MSMEG_2920 (Aldo/keto reductase) in Mycolicibacterium smegmatis

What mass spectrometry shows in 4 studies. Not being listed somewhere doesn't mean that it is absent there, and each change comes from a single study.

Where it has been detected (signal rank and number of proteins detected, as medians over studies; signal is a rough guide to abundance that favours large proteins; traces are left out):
• cultured cells — #1000 of 2500 (2 studies, 770 to 1200)

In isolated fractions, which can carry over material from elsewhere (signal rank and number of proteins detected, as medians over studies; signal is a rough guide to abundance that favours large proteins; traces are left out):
• cultured cells, ribosomes — #810 of 3100 (1 study)

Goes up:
• zinc-limited vs zinc-replete medium — Mycolicibacterium smegmatis mc2155 wild-type cultures — quantified only in WT zinc-limited (n=3)
• riboflavin supplementation vs none — Mycolicibacterium smegmatis wild-type cells grown to mid-log phase in 7H9 medium — 1.7x (n=3)

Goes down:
• heat shock 45 °C for 3 h vs 37 °C, wild type — Mycolicibacterium smegmatis MC2 155 cultures grown in 7H9 medium — 2.1x (n=3)